Homo sapiens KCNT2 (Potassium channel subfamily T member 2) [Q6UVM3]

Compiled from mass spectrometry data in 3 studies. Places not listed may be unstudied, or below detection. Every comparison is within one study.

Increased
  day 7 of neuronal induction vs undifferentiated iPSCs, in human iPSC-derived cells carrying doxycycline-inducible NGN2, cultured feeder-free: quantified only in Day 7 neurons (n=3)
  day 14 of neuronal induction vs undifferentiated iPSCs, in human iPSC-derived cells carrying doxycycline-inducible NGN2, cultured feeder-free: quantified only in Day 14 neurons (n=3)
  day 3 of neuronal differentiation vs undifferentiated iPSCs, in human KOLF2.1J iPSCs differentiated into neurons in culture: 270× (n=5)
  day 7 of neuronal differentiation vs undifferentiated iPSCs, in human KOLF2.1J iPSCs differentiated into neurons in culture: 1900× (n=5)
  day 10 of neuronal differentiation vs undifferentiated iPSCs, in human KOLF2.1J iPSCs differentiated into neurons in culture: 1800× (n=5)
  day 14 of neuronal differentiation vs undifferentiated iPSCs, in human KOLF2.1J iPSCs differentiated into neurons in culture: 1700× (n=5); this study has 2 more such comparisons

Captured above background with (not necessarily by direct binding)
  TurboID-TMEM120A vs TurboID-NES, in streptavidin pull-downs from ER membrane fractions of human HEK293T cells treated with oleic acid: 4.2× (n=3)